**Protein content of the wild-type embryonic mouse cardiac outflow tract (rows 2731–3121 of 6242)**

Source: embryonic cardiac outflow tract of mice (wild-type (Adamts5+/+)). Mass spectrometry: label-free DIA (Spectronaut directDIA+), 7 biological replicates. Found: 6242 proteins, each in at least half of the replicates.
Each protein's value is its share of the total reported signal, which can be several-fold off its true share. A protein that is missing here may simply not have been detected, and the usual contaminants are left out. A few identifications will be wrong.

Sap30bp: 38 ppm; Ppie: 38 ppm; Nup58: 38 ppm; Rbm15: 38 ppm; Aqr: 38 ppm; Fkbp7: 38 ppm; Soat1: 38 ppm; Pacsin3: 38 ppm; Golga4: 38 ppm; Kif11: 38 ppm; Mrpl15: 38 ppm; Serpinf2: 38 ppm; Isy1: 38 ppm; Tbc1d4: 38 ppm; Mapre2: 38 ppm.
Ppp3cb: 38 ppm; Fdx1: 38 ppm; Gucy1b1: 38 ppm; Steap3: 38 ppm; Lpcat3: 38 ppm; Nudt16l1: 38 ppm; Cox7a2l: 37 ppm; Commd3: 37 ppm; Pip4k2c: 37 ppm; Akap1: 37 ppm; Ndufa3: 37 ppm; Rab4a: 37 ppm; Dhrs7b: 37 ppm; Hspa2: 37 ppm; Syne1: 37 ppm.
Tbc1d17: 37 ppm; Selenok: 37 ppm; Bud31: 37 ppm; Crmp1: 37 ppm; Cttnbp2nl: 37 ppm; Cpsf2: 37 ppm; Gata6: 37 ppm; Mmp2: 37 ppm; Ppp4r1: 37 ppm; Cep170: 37 ppm; Ttr: 37 ppm; Elovl5: 37 ppm; Gmpr2: 37 ppm; Grcc10: 37 ppm; Mrpl46: 37 ppm.
Ano6: 37 ppm; Rdh11: 37 ppm; Nfix: 37 ppm; Pofut1: 37 ppm; Klc2: 37 ppm; Galk2: 37 ppm; Zbed3: 37 ppm; Igkc: 37 ppm; Mcmbp: 37 ppm; Ilvbl: 37 ppm; Slc2a3: 37 ppm; Gtf3c4: 37 ppm; Znf512: 37 ppm; Sltm: 37 ppm; Commd2: 36 ppm.
Ncbp3: 36 ppm; Mrpl1: 36 ppm; Atg9a: 36 ppm; Birc6: 36 ppm; Macrod1: 36 ppm; Ppil2: 36 ppm; Pip5k1c: 36 ppm; Nfs1: 36 ppm; Ppwd1: 36 ppm; Elac2: 36 ppm; Gne: 36 ppm; Srpk2: 36 ppm; Rab5b: 36 ppm; Exosc7: 36 ppm; Npr3: 36 ppm.
Gnai1: 36 ppm; Myof: 36 ppm; Shc1: 36 ppm; Stag1: 36 ppm; Bola2: 36 ppm; Rab12: 36 ppm; Myo6: 36 ppm; Sema4c: 36 ppm; Gmppa: 36 ppm; Anpep: 36 ppm; Pcyt1a: 36 ppm; Prpf38a: 36 ppm; Stat3: 36 ppm; Ptpn23: 36 ppm; Mrps26: 36 ppm.
Lgmn: 36 ppm; Clip1: 36 ppm; Rbm25: 36 ppm; Nvl: 36 ppm; Nup133: 36 ppm; Timm17b: 36 ppm; Nup50: 36 ppm; Mgp: 36 ppm; Dmap1: 36 ppm; Pknox1: 36 ppm; Pgm3: 36 ppm; Kifap3: 36 ppm; Sspn: 36 ppm; Irf2bp2: 36 ppm; Slc25a1: 36 ppm.
Stard3nl: 35 ppm; Src: 35 ppm; Pdcd11: 35 ppm; Arfgap3: 35 ppm; Nifk: 35 ppm; Ctnna2: 35 ppm; Gpr180: 35 ppm; Lars2: 35 ppm; Ankrd1: 35 ppm; Styxl2: 35 ppm; Apaf1: 35 ppm; Gnpnat1: 35 ppm; Scyl1: 35 ppm; Hdhd2: 35 ppm; Mef2d: 35 ppm.
Atp6v1h: 35 ppm; Smyd2: 35 ppm; Mrpl11: 35 ppm; Poldip3: 35 ppm; Chchd7: 35 ppm; Bckdhb: 35 ppm; Sympk: 35 ppm; Chmp1b1: 35 ppm; Ndc1: 35 ppm; Gk: 35 ppm; Nol11: 35 ppm; Coq9: 35 ppm; Ptpra: 35 ppm; Ppox: 35 ppm; Pigt: 35 ppm.
Lrrfip2: 35 ppm; Wdr33: 35 ppm; Rbm26: 35 ppm; Rab3gap2: 35 ppm; Washc3: 35 ppm; Wdr37: 35 ppm; Napg: 35 ppm; Slain2: 35 ppm; Ltbp3: 35 ppm; Elmo2: 35 ppm; Pdcd4: 35 ppm; Parvb: 35 ppm; Syvn1: 35 ppm; Gtf2e1: 35 ppm; Smap1: 35 ppm.
Rrp1b: 35 ppm; Gpsm1: 34 ppm; Limch1: 34 ppm; Taco1: 34 ppm; Serpina1b: 34 ppm; Nptn: 34 ppm; Uncharacterized protein C1orf198 homolog (Q8C3W1): 34 ppm; Nfyb: 34 ppm; Myd88: 34 ppm; Msto1: 34 ppm; Rtf1: 34 ppm; Gosr1: 34 ppm; Snx9: 34 ppm; Ppp6r3: 34 ppm; Dctn6: 34 ppm.
Myl1: 34 ppm; Mecr: 34 ppm; Ptrhd1: 34 ppm; Frem2: 34 ppm; Scyl2: 34 ppm; Pxn: 34 ppm; Sin3b: 34 ppm; Pum3: 34 ppm; Mrpl28: 34 ppm; Arfgap1: 34 ppm; Smarca2: 34 ppm; Mboat7: 34 ppm; Klc4: 34 ppm; Dvl3: 34 ppm; Cemip2: 34 ppm.
Col5a1: 34 ppm; Ube2v1: 34 ppm; Gfm2: 34 ppm; Lypla2: 34 ppm; Gnpda1: 34 ppm; Ubp1: 34 ppm; Txnip: 34 ppm; Abcf3: 33 ppm; Vps35l: 33 ppm; Micos13: 33 ppm; Itpr1: 33 ppm; Mrps2: 33 ppm; Mfsd10: 33 ppm; Vps36: 33 ppm; Mapk14: 33 ppm.
Las1l: 33 ppm; Kifc1: 33 ppm; Pigu: 33 ppm; Irf3: 33 ppm; Mrps10: 33 ppm; Palmd: 33 ppm; Golph3: 33 ppm; Fnta: 33 ppm; Xpo4: 33 ppm; Tbrg4: 33 ppm; Nub1: 33 ppm; Rab23: 33 ppm; Actr10: 33 ppm; Cdk9: 33 ppm; Cox15: 33 ppm.
Sart1: 33 ppm; Morf4l1: 33 ppm; Nrf1: 33 ppm; Atm: 33 ppm; Pdxk: 33 ppm; Memo1: 33 ppm; Ppp6c: 33 ppm; Dhcr7: 33 ppm; Vps25: 33 ppm; Abhd11: 33 ppm; Svbp: 33 ppm; Irf2bp1: 33 ppm; Cd9: 33 ppm; Lrrc8c: 33 ppm; Mapk9: 33 ppm.
Xrcc5: 33 ppm; Cenpa: 33 ppm; Pogz: 33 ppm; Znf385a: 33 ppm; Mfge8: 33 ppm; Vps52: 33 ppm; Idi1: 33 ppm; Rbms1: 33 ppm; Stx8: 33 ppm; Trim25: 33 ppm; Acp6: 33 ppm; Polr1d: 33 ppm; Hemk2: 32 ppm; Rcor1: 32 ppm; Rbm15b: 32 ppm.
Ndrg4: 32 ppm; B2m: 32 ppm; Pbxip1: 32 ppm; Ass1: 32 ppm; Plch1: 32 ppm; Coro1a: 32 ppm; Trip10: 32 ppm; Vsnl1: 32 ppm; Rftn1: 32 ppm; Upp1: 32 ppm; Ig kappa chain V-II region 26-10 (P01631): 32 ppm; Arhgap35: 32 ppm; Eci2: 32 ppm; Mycbp: 32 ppm; Vps37b: 32 ppm.
Sdf2l1: 32 ppm; Mrpl32: 32 ppm; Rabl6: 32 ppm; Exosc8: 32 ppm; Rap2c: 32 ppm; Tspan3: 32 ppm; Pter: 32 ppm; Rab8a: 32 ppm; Kin: 32 ppm; Parn: 32 ppm; Sorbs1: 32 ppm; Mrps18a: 32 ppm; Ten1: 32 ppm; Prkag2: 32 ppm; Chmp6: 32 ppm.
Mrps33: 32 ppm; Spag9: 32 ppm; Guk1: 32 ppm; Cert1: 32 ppm; Sin3a: 32 ppm; Mcat: 32 ppm; Cdkn1b: 32 ppm; Col2a1: 32 ppm; Nt5c3a: 32 ppm; Trim63: 32 ppm; Gdpd1: 32 ppm; Cryz: 32 ppm; Fahd1: 32 ppm; Ciao2b: 32 ppm; Mlf2: 32 ppm.
Jak1: 32 ppm; Gab1: 32 ppm; Slc27a4: 32 ppm; Arhgap5: 32 ppm; Ddx27: 32 ppm; Stk3: 32 ppm; Tyms: 32 ppm; Nceh1: 32 ppm; Pmvk: 32 ppm; Brk1: 32 ppm; Zc3h14: 32 ppm; Iah1: 32 ppm; Mrpl23: 32 ppm; Csad: 31 ppm; Ints1: 31 ppm.
Crnkl1: 31 ppm; Nras: 31 ppm; Hykk: 31 ppm; Smg1: 31 ppm; Drap1: 31 ppm; Spns1: 31 ppm; Pold3: 31 ppm; Ankfy1: 31 ppm; Nif3l1: 31 ppm; Rwdd4: 31 ppm; Hibch: 31 ppm; Pip4p2: 31 ppm; Gtf3c1: 31 ppm; Acy1: 31 ppm; Clip2: 31 ppm.
Xrcc6: 31 ppm; Hacd2: 31 ppm; Hdac4: 31 ppm; Atp6ap1: 31 ppm; Cthrc1: 31 ppm; Sigmar1: 31 ppm; Tbl3: 31 ppm; Tram1: 31 ppm; Czib: 31 ppm; Tab2: 31 ppm; Pym1: 31 ppm; Cdk5rap3: 31 ppm; Psme3ip1: 31 ppm; Cdc34: 31 ppm; Ctdp1: 31 ppm.
Aacs: 31 ppm; Asl: 31 ppm; Ivns1abp: 31 ppm; Dnaja3: 31 ppm; Nucks1: 31 ppm; Gtf3c5: 31 ppm; Leo1: 31 ppm; Ppp2r2d: 31 ppm; Cul4b: 31 ppm; Efnb3: 31 ppm; Vamp7: 31 ppm; Wfs1: 31 ppm; Ptprs: 31 ppm; Mre11: 31 ppm; Ntm: 31 ppm.
Galm: 31 ppm; Nosip: 31 ppm; Exosc4: 31 ppm; Tmed5: 31 ppm; Mrps18b: 30 ppm; Tbk1: 30 ppm; Rab9a: 30 ppm; Commd9: 30 ppm; Nup37: 30 ppm; Sptlc2: 30 ppm; Ash2l: 30 ppm; Psph: 30 ppm; Bcat1: 30 ppm, seen in 6 of 7; Fcgrt: 30 ppm; Meis1: 30 ppm.
Fxn: 30 ppm; Wdr48: 30 ppm; Nppa: 30 ppm; Polb: 30 ppm; Prpf38b: 30 ppm; Nagk: 30 ppm; Arrb1: 30 ppm; Prkag1: 30 ppm; Ythdc1: 30 ppm; Ikbkg: 30 ppm; Myo1d: 30 ppm; Oxr1: 30 ppm; Sf3b5: 30 ppm; Atp6v1c1: 30 ppm; Mcrip2: 30 ppm.
Ccdc117: 30 ppm; Gon4l: 30 ppm; Champ1: 30 ppm; Anln: 30 ppm; Exoc4: 30 ppm; Fam114a2: 30 ppm; Cwc27: 30 ppm; Camk1: 30 ppm; Sel1l: 30 ppm; Ror1: 30 ppm; Enoph1: 30 ppm; Rnaseh2c: 30 ppm; Pnpo: 30 ppm; Lnpk: 30 ppm; Ddt: 30 ppm.
Tmbim6: 30 ppm.